Atp6v0a1 (V-type proton ATPase 116 kDa subunit a 1) in Mus musculus [Q9Z1G4] (entries 1 to 212 of 425)

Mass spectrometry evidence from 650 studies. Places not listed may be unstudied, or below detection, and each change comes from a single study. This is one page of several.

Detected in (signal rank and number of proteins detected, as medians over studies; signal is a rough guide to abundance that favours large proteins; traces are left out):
- medial prefrontal cortex | rank 42 of 2400 (1 study)
- hippocampal neurons | rank 100 of 7300 (2 studies, 60 to 140)
- hippocampus | rank 110 of 4100 (46 studies, middle half 88 to 170)
- mixed forebrain culture | rank 100 of 3300 (1 study)
- prefrontal cortex | rank 140 of 5600 (4 studies, 91 to 180)
- frontal cortex | rank 120 of 4200 (3 studies, 60 to 510)
- olfactory bulb | rank 120 of 3600 (3 studies, 72 to 160)
- thalamus | rank 150 of 5200 (2 studies, 150 to 160)
- cortex | rank 110 of 2500 (5 studies, 4 to 300)
- brain | rank 150 of 4400 (47 studies, middle half 120 to 230)
- dentate gyrus | rank 140 of 3800 (2 studies, 88 to 200)
- cerebral cortex | rank 150 of 4400 (16 studies, middle half 110 to 270)
- cultured hippocampal neurons | rank 160 of 4400 (1 study)
- ventral tegmental area | rank 140 of 3200 (1 study)
- hippocampal CA pyramidal cell layer | rank 150 of 3800 (1 study)
- striatum | rank 170 of 4700 (11 studies, middle half 150 to 250)
- nucleus accumbens | rank 110 of 1700 (4 studies, 41 to 140)
- corpus callosum | rank 220 of 5100 (2 studies, 86 to 350)
- retina | rank 170 of 3000 (16 studies, middle half 160 to 310)
- neural retina | rank 250 of 6200 (2 studies, 230 to 270)
- hypothalamus | rank 200 of 3900 (9 studies, middle half 190 to 250)
- Purkinje cells | rank 170 of 2600 (1 study)
- motor cortex | rank 160 of 2100 (1 study)
- medial forebrain bundle | rank 140 of 1500 (1 study)
- pancreatic islets | rank 280 of 5500 (7 studies, 130 to 790)
- caudate putamen | rank 150 of 1500 (1 study)
- brainstem | rank 290 of 5000 (2 studies, 280 to 290)
- midbrain | rank 310 of 5100 (1 study)
- primary neurons | rank 310 of 5000 (2 studies, 270 to 340)
- cone photoreceptors | rank 150 of 1100 (1 study)
- dentate gyrus granule cell layer | rank 270 of 3700 (1 study)
- cerebellum | rank 290 of 3500 (12 studies, middle half 230 to 330)
- spinal cord | rank 280 of 3300 (6 studies, 240 to 520)
- cortical neurons | rank 360 of 4900 (9 studies, middle half 230 to 470)
- forebrain | rank 360 of 4700 (2 studies, 120 to 600)
- hippocampal slice culture | rank 230 of 1800 (1 study)
- suprachiasmatic nucleus | rank 220 of 1500 (1 study)
- pulmonary artery smooth muscle cells | rank 280 of 2200 (1 study)
- bone marrow-derived dendritic cells (Mus musculus with Murine coronavirus) | rank 300 of 2600 (1 study)
- macrophages | rank 450 of 5500 (2 studies, 430 to 470)
- gonadal white adipocytes | rank 540 of 7600 (1 study)
- dorsal root ganglion macrophages | rank 270 of 1900 (1 study)
- MIN6 cells | rank 480 of 5600 (2 studies, 420 to 540)
- ventral mesencephalon | rank 270 of 1500 (1 study)
- cortico-hippocampal neurons | rank 440 of 3800 (1 study)
- cancer-associated fibroblasts | rank 530 of 5500 (1 study)
- cerebral microvessels | rank 360 of 2300 (1 study)
- rod photoreceptors | rank 250 of 1100 (1 study)
- bone marrow-derived dendritic cells | rank 420 of 2900 (2 studies, 280 to 550)
- B16 cells | rank 580 of 5600 (1 study)
- lymph node fibroblastic reticular cells | rank 420 of 2800 (1 study)
- superior mesenteric artery | rank 400 of 2400 (1 study)
- liver-recruited macrophages | rank 620 of 4600 (1 study)
- NSC-34 cells | rank 740 of 6300 (1 study)
- bone marrow-derived macrophages | rank 620 of 4300 (12 studies, middle half 540 to 710)
- podocytes | rank 750 of 5500 (2 studies, 460 to 1000)
- cortical neurons (Mus musculus with West Nile virus) | rank 700 of 4800 (1 study)
- cortical cultures | rank 680 of 4200 (1 study)
- osteoclasts | rank 660 of 3500 (1 study)
- Neuro-2a cells | rank 810 of 5200 (4 studies, 660 to 1400)
- alveolar macrophages | rank 720 of 4000 (1 study)
- astrocytes | rank 990 of 6800 (2 studies, 870 to 1100)
- nucleus pulposus | rank 780 of 4300 (1 study)
- preosteoclasts | rank 960 of 5600 (1 study)
- thoracic aorta | rank 1100 of 7900 (1 study)
- circle of Willis | rank 810 of 4000 (1 study)
- reprogrammed hepatocytes | rank 800 of 3800 (1 study)
- cultured microglia | rank 1100 of 7000 (1 study)
- Hoxb8-derived macrophages | rank 950 of 5100 (2 studies, 670 to 1200)
- spinal cord neural stem cells | rank 980 of 5400 (1 study)
- forebrain excitatory neurons | rank 930 of 4700 (1 study)
- cortical cultures (Mus musculus with Human alphaherpesvirus 1) | rank 870 of 4100 (1 study)
- reticulocytes | rank 610 of 2000 (1 study)
- cortical astrocytes | rank 1100 of 6500 (1 study)
- C2C12 cells | rank 1100 of 6100 (2 studies, 1100 to 1200)
- peritoneal mast cells | rank 990 of 4700 (1 study)
- glomeruli | rank 1500 of 9700 (1 study)
- gonadal white adipose tissue | rank 480 of 1000 (1 study)
- gastric epithelial cells | rank 990 of 4400 (1 study)
- immortalized macrophages | rank 1100 of 4900 (1 study)
- hepatoma cells | rank 1400 of 8600 (1 study)
- BV-2 cells | rank 1200 of 6000 (5 studies, 570 to 3000)
- calvarial osteoblasts | rank 1100 of 4800 (1 study)
- oocytes | rank 970 of 3700 (3 studies, 460 to 3400)
- peritoneal macrophages | rank 1300 of 6800 (1 study)
- bone marrow-derived macrophages (Mus musculus with Mycobacterium avium) | rank 750 of 2100 (1 study)
- kidney glomerulus | rank 1600 of 8800 (1 study)
- lung tumor | rank 1200 of 5000 (2 studies, 1100 to 1300)
- cortical GFP-negative cells | rank 1100 of 3900 (2 studies, 260 to 1900)
- late 2-cell embryo | rank 1200 of 5200 (2 studies, 1100 to 1400)
- brain endothelial cells | rank 1100 of 4300 (5 studies, 870 to 1400)
- mammary xenograft tumor (Homo sapiens with Mus musculus) | rank 1600 of 8100 (1 study)
- J774A.1 cells | rank 1300 of 5900 (1 study)
- 3T3-L1 adipocytes | rank 960 of 3000 (1 study)
- KP-1 cells | rank 1100 of 3600 (1 study)
- intestinal epithelial cells | rank 1500 of 7300 (1 study)
- microglia | rank 1400 of 5600 (10 studies, middle half 1100 to 1600)
- Hoxb8-derived neutrophils | rank 1100 of 3900 (1 study)
- dorsal root ganglion | rank 1600 of 7900 (3 studies, 1100 to 1800)
- stomach | rank 1600 of 7700 (3 studies, 1400 to 2100)
- mini-oocytes | rank 1400 of 6000 (1 study)
- pancreas | rank 1600 of 7400 (2 studies, 1100 to 2200)
- Hepa 1-6 cells | rank 1700 of 7800 (1 study)
- cardiac outflow tract | rank 1500 of 6200 (1 study)
- kidney tubules | rank 1500 of 6100 (2 studies, 1400 to 1600)
- late 1-cell embryo | rank 1400 of 5200 (2 studies, 1200 to 1600)
- embryo head | rank 1600 of 7400 (1 study)
- mast cells | rank 1600 of 6600 (1 study)
- bone marrow neutrophils | rank 1200 of 4100 (2 studies, 1000 to 1500)
- lung neutrophils | rank 1200 of 4000 (2 studies)
- KPK cells | rank 1200 of 3700 (1 study)
- N9 microglia | rank 1600 of 6300 (1 study)
- colon epithelium (Mus musculus with Citrobacter rodentium) | rank 1600 of 6300 (1 study)
- MII oocytes | rank 1400 of 5200 (2 studies, 1200 to 1600)
- tenocytes | rank 1600 of 6200 (1 study)
- submandibular gland | rank 1200 of 3900 (1 study)
- alveolar type 2 cells | rank 1200 of 3700 (1 study)
- cecal submucosal edema | rank 910 of 2100 (1 study)
- sublingual gland | rank 1300 of 3900 (1 study)
- Y1 cells | rank 1200 of 3400 (1 study)
- cortical thymic epithelial cells | rank 1100 of 2900 (1 study)
- splenic red pulp macrophages | rank 1600 of 6400 (1 study)
- distal colon | rank 1600 of 6000 (1 study)
- MH22a cells | rank 1600 of 6300 (1 study)
- proximal colon | rank 1600 of 5900 (1 study)
- large intestine | rank 1800 of 7300 (1 study)
- sperm | rank 1400 of 4600 (2 studies, 800 to 2000)
- B16-F10 cells | rank 1800 of 7400 (1 study)
- inhibitory forebrain neurons | rank 1300 of 3800 (1 study)
- iKras PDAC cells | rank 1600 of 5100 (1 study)
- subcutaneous adipose tissue | rank 1700 of 6200 (2 studies, 1400 to 2000)
- lung fibroblasts | rank 1800 of 7100 (1 study)
- adipose tissue | rank 1800 of 6500 (1 study)
- full-grown oocytes | rank 1400 of 3800 (2 studies, 1100 to 1700)
- epididymal white adipose tissue | rank 1700 of 5500 (4 studies, 1100 to 2200)
- right atrium | rank 1700 of 5500 (2 studies, 1400 to 2000)
- immortalized bone marrow-derived macrophages | rank 1700 of 5100 (3 studies, 1100 to 1900)
- cardiomyocytes | rank 1800 of 5800 (2 studies, 1700 to 1800)
- peritoneal exudate cells | rank 1600 of 4700 (1 study)
- liver endothelial cells | rank 1500 of 4100 (1 study)
- neural stem cells | rank 1500 of 4000 (3 studies, 1400 to 3100)
- primary hepatocytes | rank 1700 of 4900 (2 studies, 1300 to 2000)
- visceral adipose tissue | rank 1900 of 6300 (2 studies, 1700 to 2000)
- subcutaneous white adipose tissue | rank 1800 of 6100 (3 studies, 1400 to 2500)
- fibroblasts | rank 2100 of 7900 (1 study)
- gonadal adipose tissue | rank 1900 of 6400 (1 study)
- pericytes | rank 1700 of 5000 (1 study)
- left atrium | rank 1800 of 5300 (2 studies, 1500 to 2000)
- NCU10K cells | rank 1500 of 3600 (1 study)
- embryo | rank 1800 of 5400 (2 studies, 1500 to 2100)
- spinal cord macrophages | rank 2200 of 8400 (1 study)
- sciatic nerve | rank 2000 of 6400 (5 studies, 870 to 2700)
- aortic arch | rank 1000 of 1700 (1 study)
- ileum | rank 2000 of 6100 (1 study)
- lung | rank 2000 of 6300 (14 studies, middle half 1900 to 2400)
- paw skin | rank 2200 of 6900 (2 studies, 1900 to 2500)
- hepatocytes | rank 2100 of 6600 (3 studies, 2000 to 2500)
- hippocampal graft (Homo sapiens with Mus musculus) | rank 2300 of 7600 (1 study)
- cardiac endothelial cells | rank 1200 of 2100 (1 study)
- embryonic fibroblasts | rank 2000 of 5500 (23 studies, middle half 1600 to 2600)
- right ventricle | rank 1900 of 4800 (4 studies, 1200 to 2400)
- colon epithelial cells | rank 1900 of 4700 (5 studies, 1800 to 2200)
- morula | rank 1800 of 4300 (2 studies, 1400 to 2200)
- embryonic cerebral cortex | rank 2200 of 6200 (2 studies, 850 to 3500)
- heart left ventricle | rank 2000 of 5100 (2 studies, 1200 to 2700)
- C2C12 myotubes | rank 1700 of 3700 (4 studies, 1100 to 2300)
- kidney | rank 2100 of 5700 (17 studies, middle half 1900 to 2400)
- liver sinusoidal endothelial cells | rank 2300 of 6500 (1 study)
- aorta | rank 1900 of 4400 (3 studies, 1800 to 3000)
- skin | rank 2100 of 5500 (2 studies, 1800 to 2500)
- glomerulus | rank 2100 of 5100 (4 studies, 2000 to 2700)
- Ba/F3 cells | rank 2200 of 5700 (1 study)
- spleen | rank 2600 of 7800 (8 studies, middle half 2500 to 2900)
- pancreatic cancer cells | rank 2500 of 7100 (1 study)
- saliva | rank 1500 of 2700 (1 study)
- left ventricle | rank 2100 of 4900 (4 studies, 1600 to 3200)
- AML12 cells | rank 1900 of 4100 (3 studies, 1600 to 2300)
- IMG microglial cells | rank 2600 of 7700 (2 studies, 2600 to 2700)
- brown adipose tissue | rank 2300 of 5600 (6 studies, 1200 to 3700)
- blastocyst | rank 2200 of 5100 (2 studies, 1600 to 2700)
- glomerular endothelial cells | rank 1900 of 4000 (1 study)
- NIH-3T3 cells | rank 2100 of 4900 (5 studies, 1700 to 3400)
- diaphragm | rank 2400 of 6100 (1 study)
- kidney medullary cells | rank 2000 of 4200 (1 study)
- colon | rank 2100 of 4400 (8 studies, middle half 1900 to 2700)
- E0771 cells | rank 2500 of 6000 (1 study)
- 2-cell embryo | rank 1500 of 2200 (1 study)
- synovial fluid cells | rank 1800 of 3100 (1 study)
- bone marrow | rank 2800 of 7600 (2 studies, 2100 to 3500)
- spinal cord stem cell cultures | rank 2300 of 4900 (1 study)
- ML-1 cells | rank 2700 of 7000 (1 study)
- prostate | rank 1800 of 3100 (2 studies, 1700 to 1900)
- heart | rank 2300 of 4800 (13 studies, middle half 1800 to 2400)
- pre-B cells | rank 1900 of 3100 (1 study)
- mesangial cells | rank 2000 of 3500 (1 study)
- intestine | rank 2900 of 7600 (3 studies, 2600 to 3000)
- gastruloids | rank 2400 of 5000 (1 study)
- neuroblastoma tumor | rank 3100 of 8200 (2 studies, 2900 to 3300)
- testis | rank 2600 of 5900 (7 studies, 2100 to 4900)
- Hoxb8-FL cells | rank 1800 of 2600 (1 study)
- MEF cells | rank 2500 of 5100 (1 study)
- B cells | rank 2700 of 6000 (3 studies, 1900 to 3200)
- spermatocytes | rank 2900 of 7000 (1 study)
- small cell lung cancer cells | rank 2700 of 5700 (1 study)
- CGR8 cells | rank 2700 of 6000 (1 study)
- small intestine | rank 2700 of 6000 (2 studies, 2600 to 2900)
- liver | rank 2600 of 5300 (60 studies, middle half 2300 to 2900)
- thymus | rank 3200 of 7900 (2 studies, 3000 to 3300)
- neocortex | rank 2600 of 5100 (1 study)
- ovary | rank 3000 of 6900 (2 studies, 2400 to 3500)
- blood basophils | rank 2200 of 3700 (1 study)
- anterior presomitic mesoderm | rank 3100 of 7500 (1 study)